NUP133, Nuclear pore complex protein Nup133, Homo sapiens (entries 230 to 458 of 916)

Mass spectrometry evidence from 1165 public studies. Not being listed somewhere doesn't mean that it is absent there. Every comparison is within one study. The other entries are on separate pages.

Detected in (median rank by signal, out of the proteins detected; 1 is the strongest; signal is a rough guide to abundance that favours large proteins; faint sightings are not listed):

• OCI-AML3 cells  no. 1100 of 4300 (3 studies, 1000 to 2000)
• dermal microvascular endothelial cells  no. 1400 of 6700 (2 studies, 590 to 2100)
• EOL-1 cells  no. 1300 of 5900 (1 study)
• HEL92.1.7 cells  no. 1300 of 5800 (1 study)
• Caco-2 cells (Homo sapiens with Severe acute respiratory syndrome coronavirus 2)  no. 1200 of 5100 (4 studies, 890 to 2100)
• HEK293T cells  no. 1200 of 5400 (43 studies, middle half 820 to 1600)
• WaGa cells (Homo sapiens with Merkel cell polyomavirus)  no. 1100 of 4200 (1 study)
• Caco-2 cells  no. 1200 of 5200 (5 studies, 200 to 1900)
• CD34+ hematopoietic stem/progenitor cells  no. 1400 of 7000 (1 study)
• Calu-3 cells (Homo sapiens with Severe acute respiratory syndrome coronavirus 2)  no. 1400 of 7400 (4 studies, 660 to 2100)
• LNCaP cells  no. 1200 of 5000 (8 studies, middle half 1100 to 1400)
• ME-1 cells  no. 1300 of 5800 (1 study)
• SKM-1 cells  no. 1300 of 6000 (1 study)
• astrocytes (Homo sapiens with Severe acute respiratory syndrome coronavirus 2)  no. 1200 of 5600 (1 study)
• SiHa cells (Homo sapiens with Human papillomavirus type 16)  no. 1000 of 3900 (1 study)
• JeKo-1 cells  no. 1200 of 5500 (1 study)
• Kasumi-1 cells  no. 1100 of 4500 (3 studies, 1000 to 1500)
• MDA-MB-468 cells  no. 1300 of 5600 (5 studies, 640 to 1500)
• cerebral organoids  no. 1300 of 6100 (6 studies, 400 to 2000)
• endothelial cells  no. 1100 of 4300 (1 study)
• PeTa cells  no. 1000 of 3700 (1 study)
• myospheres  no. 840 of 2500 (1 study)
• PNT1A cells  no. 1200 of 5300 (1 study)
• HEK293 cells  no. 1300 of 5500 (51 studies, middle half 960 to 1500)
• SK-MEL-28 cells  no. 1400 of 7000 (2 studies, 1300 to 1600)
• KM12SM cells  no. 1400 of 6700 (1 study)
• BxPC-3 cells  no. 1000 of 3400 (2 studies)
• pericytes  no. 1400 of 6500 (1 study)
• CHLA-266 cells  no. 900 of 2700 (1 study)
• DKFZ-BT66 cells  no. 1300 of 5700 (1 study)
• OECM-1 cells  no. 1400 of 6700 (1 study)
• astrocytes  no. 1100 of 4000 (2 studies, 1000 to 1200)
• A375 cells  no. 1400 of 6000 (13 studies, middle half 1200 to 1500)
• AsPC-1 cells  no. 1300 of 5300 (2 studies, 1000 to 1600)
• imBMEP-A cells  no. 1000 of 3500 (1 study)
• KM12 cells  no. 1300 of 5500 (2 studies)
• CD8+ CAR-T cells  no. 1400 of 6400 (1 study)
• HFFF-TERT fibroblasts (Homo sapiens with human cytomegalovirus)  no. 1300 of 5800 (1 study)
• 451Lu cells  no. 1100 of 4000 (1 study)
• HEL cells  no. 1300 of 5500 (1 study)
• A-498 cells  no. 1300 of 5300 (2 studies, 860 to 1700)
• PSN1 cells  no. 1700 of 8900 (1 study)
• SK-N-SH cells (Homo sapiens with Japanese encephalitis virus)  no. 1000 of 3200 (1 study)
• neural progenitor cells  no. 1400 of 5700 (5 studies, 840 to 2000)
• BT-474 cells  no. 1400 of 5800 (4 studies, 700 to 1900)
• SEM cells  no. 1600 of 8100 (1 study)
• liver sinusoidal endothelial cells  no. 1500 of 6800 (1 study)
• SW480 and SW620 cells  no. 1100 of 3700 (1 study)
• skin tumor  no. 1400 of 6500 (1 study)
• MM.1S cells  no. 1400 of 5600 (8 studies, middle half 1200 to 1600)
• BLM cells  no. 1600 of 7700 (1 study)
• CD4+CCR6+ T cells  no. 1300 of 5000 (1 study)
• ERα-CALUX cells  no. 1200 of 4700 (1 study)
• thymus  no. 1000 of 3100 (1 study)
• MRC-5 cells (Homo sapiens with Simian adenovirus Y25 with Severe acute respiratory syndrome coronavirus 2)  no. 1400 of 5900 (1 study)
• SK-N-SH cells (Homo sapiens with West Nile virus)  no. 1000 of 3200 (1 study)
• retinal pigment epithelium  no. 1500 of 7100 (1 study)
• valve interstitial cells  no. 1600 of 7600 (1 study)
• mature monocyte-derived dendritic cells  no. 1100 of 3800 (1 study)
• iPSC-derived cardiomyocytes  no. 1400 of 6000 (7 studies, 550 to 2800)
• kidney organoids  no. 1200 of 4200 (1 study)
• K562 cells  no. 1400 of 5900 (23 studies, middle half 890 to 1800)
• MelJuSo cells  no. 1300 of 5000 (2 studies)
• Jurkat cells  no. 1500 of 6200 (17 studies, middle half 1100 to 1600)
• HepG2 cells  no. 1400 of 6000 (20 studies, middle half 1100 to 1900)
• N/TERT keratinocytes  no. 1300 of 4700 (1 study)
• ChiPS4 cells  no. 1200 of 3900 (1 study)
• MDA-MB-231 cells  no. 1300 of 4600 (36 studies, middle half 1000 to 1800)
• LUHMES cells  no. 1300 of 4700 (2 studies, 1200 to 1300)
• craniopharyngioma  no. 1100 of 3600 (1 study)
• 143B cells  no. 1300 of 4500 (1 study)
• hTERT RPE-1 cells  no. 1600 of 7100 (3 studies, 610 to 1800)
• pancreatic duct-like organoids  no. 1300 of 5200 (2 studies, 1200 to 1500)
• U2OS cells  no. 1300 of 4800 (20 studies, middle half 780 to 1600)
• limbal epithelial stem cells  no. 1200 of 4100 (1 study)
• chronic lymphocytic leukemia cells  no. 1200 of 3800 (3 studies, 880 to 2000)
• ARPE-19 cells  no. 1600 of 6600 (2 studies, 930 to 2200)
• RPTEC/TERT1 cells  no. 1200 of 4000 (1 study)
• KM12C cells  no. 1600 of 6800 (1 study)
• DU145 cells  no. 1500 of 6200 (2 studies, 1200 to 1800)
• NCI-H1975 cells  no. 1400 of 5500 (2 studies, 1400 to 1500)
• trophoblast stem cells  no. 1400 of 5200 (2 studies, 1200 to 1600)
• pancreatic neuroendocrine neoplasm  no. 1600 of 7000 (1 study)
• mature monocyte-derived dendritic cells (Homo sapiens with human herpesvirus 1)  no. 1200 of 3800 (1 study)
• U251 cells  no. 1400 of 5400 (3 studies, 1400 to 1500)
• SK-MEL-147 cells  no. 1700 of 8000 (1 study)
• BT12 cells  no. 950 of 2400 (1 study)
• enteroids  no. 1600 of 6300 (1 study)
• OE33 cells  no. 1300 of 4600 (2 studies, 920 to 1700)
• tumor  no. 1500 of 6200 (1 study)
• HFF-1 cells (Homo sapiens with Human betaherpesvirus 5)  no. 1400 of 5100 (1 study)
• induced neurons  no. 1700 of 7600 (3 studies, 1400 to 1700)
• UPMD2 cells  no. 1100 of 3200 (1 study)
• iPSC-derived cardiomyocyte differentiation culture  no. 1300 of 4400 (1 study)
• 1411H cells  no. 900 of 2100 (1 study)
• HSC-6 cells  no. 1100 of 3200 (1 study)
• pancreatic stellate cells  no. 1300 of 4200 (1 study)
• VCaP cells  no. 1600 of 6300 (2 studies, 1300 to 1900)
• UM-UC-3 cells  no. 1300 of 4100 (2 studies, 800 to 1800)
• GAMG cells  no. 1700 of 7000 (2 studies, 1500 to 1800)
• bone marrow mesenchymal stem cells  no. 1500 of 5500 (2 studies, 970 to 2000)
• pericytes (Homo sapiens with Human immunodeficiency virus 1 with Severe acute respiratory syndrome coronavirus 2)  no. 1600 of 6500 (1 study)
• MCF10A cells  no. 1500 of 5600 (9 studies, middle half 1400 to 1800)
• MOLM-13 cells  no. 1400 of 4800 (4 studies, 940 to 1700)
• iPSC-derived astrocytes  no. 1700 of 6800 (4 studies, 1200 to 3200)
• A1847 cells  no. 1300 of 4400 (1 study)
• Expi293F cells  no. 1200 of 3400 (1 study)
• MCF-7 cells  no. 1500 of 5200 (26 studies, middle half 1100 to 2100)
• triple-negative breast cancer cells  no. 980 of 2300 (1 study)
• mesangial cells  no. 1700 of 6800 (1 study)
• Ishikawa cells  no. 1500 of 5400 (2 studies, 1000 to 2000)
• LPS141 cells  no. 1700 of 6600 (1 study)
• hESC-derived organoids  no. 1700 of 7200 (1 study)
• Huh1 cells  no. 1600 of 5900 (2 studies, 620 to 2500)
• synovial fibroblasts  no. 1600 of 6000 (1 study)
• H441 cells  no. 1800 of 7600 (3 studies, 1400 to 2500)
• A549 cells (Homo sapiens with Severe acute respiratory syndrome coronavirus 2)  no. 1300 of 4100 (4 studies, 1200 to 2000)
• blastocyst  no. 1600 of 5800 (1 study)
• THP-1 cells  no. 1400 of 4600 (18 studies, middle half 1000 to 1700)
• LP-1 cells  no. 1900 of 8100 (1 study)
• germinal vesicle oocytes  no. 1600 of 6000 (1 study)
• iPSC-derived neurons  no. 1700 of 6800 (6 studies, 830 to 3300)
• LS1034 cells  no. 1900 of 7900 (1 study)
• EA.hy926 cells  no. 1900 of 7900 (2 studies, 1500 to 2200)
• ovarian tumor  no. 1800 of 7300 (3 studies, 1400 to 2500)
• hepatic stellate cells  no. 1700 of 6400 (1 study)
• RPE1 cells  no. 1400 of 4600 (3 studies, 1300 to 1700)
• melanoma  no. 1800 of 7300 (3 studies, 1600 to 2400)
• iPSC-derived microglia  no. 1700 of 6700 (2 studies, 790 to 2700)
• MRC-5 cells  no. 1500 of 4700 (2 studies, 1300 to 1600)
• dermal lymphatic endothelial cells  no. 1500 of 4600 (1 study)
• HT-29 cells  no. 1800 of 7100 (6 studies, 1200 to 2400)
• pericytes (Homo sapiens with Severe acute respiratory syndrome coronavirus 2)  no. 1700 of 6500 (1 study)
• iPSC-derived cortical neurons  no. 1600 of 5500 (2 studies, 1500 to 1700)
• U-87 MG cells  no. 1800 of 7400 (3 studies, 1700 to 2100)
• LN-229 cells  no. 1200 of 2900 (1 study)
• T47D cells  no. 1400 of 4200 (8 studies, middle half 970 to 1600)
• synovial membrane  no. 1800 of 7000 (1 study)
• DKFZ-BT40 cells  no. 1600 of 5600 (1 study)
• SCC-25 cells  no. 1200 of 3300 (1 study)
• mammary xenograft tumor (Homo sapiens with Mus musculus)  no. 1900 of 8100 (1 study)
• OPM-2 cells  no. 1900 of 8100 (1 study)
• brain microvascular endothelial cells  no. 1500 of 4900 (5 studies, 990 to 1800)
• HPNE cells  no. 1500 of 4900 (1 study)
• P12-ICHIKAWA cells  no. 1300 of 3300 (1 study)
• 2102Ep cells  no. 1200 of 3200 (1 study)
• NCI-H292 cells  no. 980 of 2000 (1 study)
• patient-derived tumoroids  no. 1800 of 6600 (1 study)
• THP-1 macrophages  no. 1500 of 4900 (7 studies, 1200 to 3200)
• CuFi-5 cells  no. 1300 of 3700 (1 study)
• AML cells  no. 1700 of 5800 (4 studies, 280 to 4000)
• A375R cells  no. 1700 of 5600 (1 study)
• CCRF-CEM cells  no. 1300 of 3600 (1 study)
• SK-MEL-2 cells  no. 1800 of 6600 (1 study)
• metastatic pancreatic ductal adenocarcinoma tumor  no. 1800 of 7000 (1 study)
• telencephalic organoids  no. 1700 of 5900 (1 study)
• neural stem cell spheroids  no. 1100 of 2600 (1 study)
• midbrain organoids  no. 1500 of 4400 (2 studies, 1400 to 1600)
• PEER cells  no. 1300 of 3400 (1 study)
• glioblastoma stem cells  no. 1200 of 2900 (2 studies, 650 to 1800)
• pluripotent stem cells  no. 1700 of 5600 (1 study)
• mobilized peripheral blood CD34+ cells  no. 2000 of 8300 (1 study)
• DLD-1 cells  no. 1400 of 3800 (9 studies, middle half 1200 to 1600)
• SK-N-BE(2)-C cells  no. 1500 of 4700 (1 study)
• lung microvascular endothelial cells  no. 1500 of 4600 (1 study)
• Capan-2 cells  no. 1600 of 4900 (1 study)
• prostate cancer organoids  no. 1900 of 7100 (1 study)
• cortical organoids  no. 1600 of 4900 (4 studies, 770 to 2100)
• brain organoids (Homo sapiens with Oropouche virus)  no. 1600 of 5200 (1 study)
• induced hepatocytes  no. 1700 of 5900 (1 study)
• MV4-11 cells  no. 1800 of 6300 (6 studies, 1000 to 3000)
• NCI-H838 cells  no. 1300 of 3100 (1 study)
• HBEC3-KT cells  no. 1600 of 4600 (1 study)
• MOLT-16 cells  no. 1300 of 3400 (1 study)
• CD3+ T cells  no. 1300 of 3100 (1 study)
• dentate gyrus  no. 1600 of 4900 (1 study)
• HUVEC  no. 1900 of 6500 (5 studies, 1200 to 2300)
• LOUCY cells  no. 1400 of 3600 (1 study)
• KMS-34 cells  no. 1600 of 4700 (1 study)
• monocyte-derived mature dendritic cells  no. 1400 of 3900 (1 study)
• Huh7 cells (Homo sapiens with Severe acute respiratory syndrome coronavirus 2)  no. 1800 of 5900 (2 studies, 650 to 2900)
• LN-18 cells  no. 1100 of 2300 (1 study)
• articular chondrocytes  no. 2000 of 7200 (1 study)
• SUIT-2.028 cells  no. 980 of 1700 (1 study)
• BE(2)-C cells  no. 1700 of 5400 (2 studies, 1600 to 1900)
• KGN cells  no. 1500 of 4100 (3 studies, 1500 to 3100)
• ALL-SIL cells  no. 1300 of 3300 (1 study)
• BT40 cells  no. 1600 of 4600 (1 study)
• HGEK-16 gingival keratinocytes (Homo sapiens with Aggregatibacter aphrophilus)  no. 1400 of 3300 (1 study)
• leukemic stem/progenitor cells  no. 2100 of 7800 (1 study)
• peripheral blood leukocytes  no. 1500 of 4100 (1 study)
• Burkitt lymphoma tumor  no. 1600 of 4900 (1 study)
• SUP-T1 cells  no. 1300 of 3100 (1 study)
• HPAF-II cells  no. 1400 of 3400 (2 studies, 1200 to 1600)
• OKF6/TERT1 cells  no. 1500 of 4100 (1 study)
• JHOC-5 cells  no. 2000 of 6900 (2 studies, 1900 to 2100)
• diffuse intrinsic pontine glioma cells  no. 1200 of 2600 (1 study)
• brain endothelial cells  no. 2200 of 8500 (1 study)
• activated CD4+ T cells  no. 1400 of 3400 (1 study)
• DAOY cells  no. 1800 of 5900 (2 studies, 1200 to 2500)
• pleura  no. 1800 of 5500 (1 study)
• MD55A3 cells  no. 2100 of 7700 (1 study)
• iPSC-derived endothelial cells  no. 2000 of 6700 (1 study)
• monocyte-derived mature dendritic cells (Homo sapiens with Human alphaherpesvirus 1)  no. 1500 of 3900 (1 study)
• MCF7-TR cells  no. 1400 of 3100 (1 study)
• SK-N-BE(2) cells  no. 2000 of 6600 (2 studies, 880 to 3100)
• brainstem organoids  no. 1300 of 3000 (1 study)
• HD-MB03 cells  no. 1600 of 4300 (2 studies, 1400 to 1800)
• colon organoids  no. 1400 of 3300 (3 studies, 910 to 2200)
• endothelial colony forming cells  no. 2200 of 8300 (1 study)
• adipose-derived stem cells  no. 1400 of 3100 (1 study)
• H1688 cells  no. 1100 of 2200 (1 study)
• epidermis  no. 1300 of 2600 (1 study)
• LGG275 astrocytoma cells  no. 1800 of 5300 (1 study)
• prefrontal cortex  no. 2300 of 8500 (1 study)
• granulosa cells  no. 1700 of 4600 (3 studies, 960 to 2300)
• UPMM3 cells  no. 1400 of 3200 (1 study)
• SW48 cells  no. 1400 of 3400 (1 study)
• SU-DIPGXIII cells  no. 1300 of 2600 (1 study)
• BEAS-2B cells  no. 1800 of 5200 (2 studies, 1500 to 2000)
• colon cancer cells  no. 1900 of 6100 (1 study)
• NCI-H2030 cells  no. 1900 of 5600 (2 studies, 1600 to 2100)
• 92-1 cells  no. 1400 of 2900 (1 study)
• IGROV1 cells  no. 1800 of 5200 (1 study)
• pancreatic cancer cells  no. 2000 of 6300 (3 studies, 520 to 2100)
• induced regulatory T cells  no. 1500 of 3500 (1 study)
• dental pulp stem cells  no. 1700 of 4400 (1 study)
• 786-O cells  no. 1000 of 1600 (1 study)
• HCA2 fibroblasts  no. 1100 of 2000 (1 study)